Title: Zea mays LOC100101531 (Glucose-1-phosphate adenylyltransferase)

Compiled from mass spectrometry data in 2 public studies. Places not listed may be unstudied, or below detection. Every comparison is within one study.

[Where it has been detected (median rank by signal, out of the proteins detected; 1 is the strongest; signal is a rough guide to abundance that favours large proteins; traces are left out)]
leaf	no. 600 of 1400 (2 studies, 210 to 990)

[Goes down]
PEG osmotic stress vs control in tolerant line, in leaves of popcorn maize seedlings of the osmotic-tolerant inbred line 1824-2: 2.6x (n=3)
PEG osmotic stress vs control in sensitive line, in leaves of popcorn maize seedlings of the osmotic-sensitive inbred line 1877-3: 11x (n=3)